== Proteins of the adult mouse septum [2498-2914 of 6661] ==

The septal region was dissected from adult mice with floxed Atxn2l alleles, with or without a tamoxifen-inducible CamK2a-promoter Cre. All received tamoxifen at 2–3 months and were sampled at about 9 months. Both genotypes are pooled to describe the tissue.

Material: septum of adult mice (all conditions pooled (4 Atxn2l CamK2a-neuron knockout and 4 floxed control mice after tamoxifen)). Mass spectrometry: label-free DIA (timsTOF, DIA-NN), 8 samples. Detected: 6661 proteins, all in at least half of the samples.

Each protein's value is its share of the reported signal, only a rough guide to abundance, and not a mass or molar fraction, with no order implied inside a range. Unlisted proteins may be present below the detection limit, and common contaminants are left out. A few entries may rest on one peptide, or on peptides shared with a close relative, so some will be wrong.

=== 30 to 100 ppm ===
- ABHD3
- ACBD3
- ACBD5
- ACOT13
- ADGRB1
- ADNP
- AGFG1
- AIFM3
- AKT2
- AKT3
- ALDH18A1
- AMER2
- ANXA3
- APEH
- APLP1
- ARF1
- ARFGEF3
- ARHGEF2
- ARHGEF6
- ARID1A
- ARID1B
- ARL6
- ARMT1
- ARVCF
- ASAH1
- ASIC1
- ASPH
- ASPHD2
- ATG16L1
- ATG2B
- ATG5
- ATG7
- ATP13A1
- ATP5MK
- ATP9A
- ATRN
- ATXN2L
- BAIAP3
- BBS1
- BCAS3
- BCL2L13
- BIRC6
- BLVRB
- BRCC3
- BZW1
- C18orf25
- Chromosome 1 open reading frame 198 (C1orf198) from Moschus moschiferus
- C2CD4C
- C2CD5
- CACNB2
- CADM1
- CALCOCO1
- CARMIL3
- CARS1
- CCDC85A
- CCM2
- CD2BP2
- CDC16
- CDC34
- CDC37L1
- CDC73
- CDK14
- CELF4
- CFAP36
- CHGA
- CHMP1A
- CLCN4
- CLPB
- CNN2
- CNOT1
- CNOT3
- CNOT4
- CPEB3
- CPNE8
- CPSF6
- CRTAC1
- CSNK1D
- CSTF3
- CTNNBIP1
- CTPS1
- CTR9
- CTSZ
- CYB5A
- DAB2IP
- DAGLA
- DDHD1
- DDX42
- DDX46
- DEK
- DGKH
- DGKZ
- DGLUCY
- DHFR
- DHRS11
- DHRS4
- DIP2C
- DLGAP2
- DNAJB14
- DNAJB2
- DNAJB6
- DNAJC3
- DNAJC7
- DOCK10
- DOCK9
- DPM1
- DRG1
- EEFSEC
- EFR3A
- EFTUD2
- EIF1B
- EIF4EBP2
- EIF5B
- ELAC1
- ELMO2
- EMC2
- EMC3
- EMC7
- EPB41
- EPHB2
- ESYT1
- EXOC6B
- Protein FAM171A1 isoform X2 (FAM171A1) from Camelus bactrianus
- Family with sequence similarity 171 member A2 (FAM171A2) from Macaca nemestrina
- FAM81A
- FBL
- FBXO3
- FEZ1
- FGD4
- FIBP
- FNBP1L
- FRG1
- FRMD8
- FYTTD1
- GABARAP
- GABRA2
- GALNT16
- GATM
- GCN1
- GDAP2
- GFM1
- GFRA1
- GGA3
- GGCT
- GK
- GK2
- GLDC
- GMPPB
- GNA12
- GNAI3
- GNPDA1
- GOLGA3
- GORASP2
- GPX3
- GRM2
- GSK3A
- GSPT2
- GSS
- GULP1
- HECTD1
- HERC4
- HID1
- HMGB3
- HNRNPUL2
- HOOK1
- HS1BP3
- HSBP1
- HSD17B8
- HSPA13
- HYCC2
- IDI1
- IGSF8
- IK
- IPO9
- IQCB1
- IQGAP2
- ISCA2
- ITGB8
- JAK1
- JAKMIP2
- KATNB1
- KCMF1
- KCNIP2
- KNG1
- LAMA1
- LAMP1
- LAMTOR2
- LCLAT1
- LGI2
- LIMD2
- LMAN2
- LRPAP1
- LRRC4B
- LRRC59
- LRRC73
- LRRFIP2
- LSM3
- LZTFL1
- MAP4K3
- MAP9
- MEA1
- MED28
- MEF2D
- MEMO1
- MMGT1
- MOG
- MPC1
- MPDZ
- MPP7
- MRPL39
- MRPL48
- MRPS23
- MSRB2
- MTA1
- MTDH
- MTFP1
- MTMR10
- MTMR7
- MTMR9
- MTOR
- MTURN
- MYLK
- NCK1
- NDUFA9
- NELL2
- NF2
- NID1
- NKIRAS2
- NMT2
- NQO1
- NRAS
- NRBP2
- NRDC
- NRIP2
- NRXN2
- NSG2
- NSUN2
- NT5C1A
- NUDT9
- NUFIP2
- NUP107
- NUP155
- NUP205
- NUP62
- NUP93
- OBI1
- OCIAD1
- OCRL
- OGFRL1
- OSBPL6
- OSBPL9
- PACSIN3
- PALS1
- PANK4
- PAPSS1
- PARP1
- PCSK1
- PDPR
- PDS5B
- PELO
- PEX14
- PHF6
- PHLDB1
- PI4K2A
- PIANP
- PICK1
- PIGK
- PIK3R1
- PITPNM3
- PKNOX2
- PLCB3
- PLCD1
- PLD3
- PLS1
- PLXNC1
- PMPCB
- POLDIP3
- POLR2A
- PPIG
- PPM1G
- PPP1R21
- PPTC7
- PRICKLE2
- PRKCI
- PRPF4
- PRPF40A
- PSME3
- PTK2
- PUM1
- RAB11FIP2
- RAB22A
- RAB30
- RAB3IP
- RAB4A
- RAB4B
- RASA1
- RASAL2
- RASGRF1
- RBM25
- RCAN1
- REPS2
- RGS14
- RGS3
- RGS6
- RIMBP2
- RIMS3
- RIT2
- RNF126
- ROCK1
- RPA1
- RPL26
- RPRD1A
- RPRD2
- RPS6KA5
- RTN4
- SART1
- SCAI
- SCN2B
- SCOC
- SEC24A
- SEC62
- SEH1L
- SELENOF
- SELENOT
- SEMA7A
- SF3A1
- SF3B6
- SHC3
- SLC25A27
- SMAD4
- SMARCE1
- SMC3
- SMCHD1
- SMU1
- SNF8
- SNRPB2
- SNX16
- SNX30
- SNX32
- SNX9
- SON
- SORT1
- SPAST
- SPIRE1
- SQSTM1
- SRGAP1
- SRGAP2
- SRPRA
- SRSF9
- SS18L1
- SSBP1
- SSRP1
- STAU1
- STIM2
- STK38L
- STOM
- STRN4
- STUM
- SUPT5H
- SVOP
- SYT3
- SYT5
- TACC2
- TATDN1
- TBC1D24
- TBPL1
- TCERG1
- TCP11L1
- TENM2
- TGFBI
- TIAM1
- TIMM50
- TMCC1
- TMCC2
- TMCO1
- TMED2
- TMED5
- TMED8
- Transmembrane protein 178A (TMEM178A) from Apteryx mantelli
- TMEM63B
- TMOD3
- TNPO1
- TNPO3
- TOP1
- TRAPPC10
- TRAPPC12
- TRIAP1
- TSPAN5
- TTC9
- TUBGCP3
- TXNRD1
- UCHL5
- UGGT1
- UPF2
- UPF3B
- UQCC2
- UQCR11
- USP19
- USP4
- UTRN
- UVRAG
- VPS11
- VPS13A
- VPS33B
- VPS37C
- WASHC4
- WDFY3
- WIPF3
- WIPI2
- YAP1
- YLPM1
- YME1L1
- YTHDF1
- ZC3H4
- ZDHHC9
- ZMYM4
- ZNF512
- ZNF638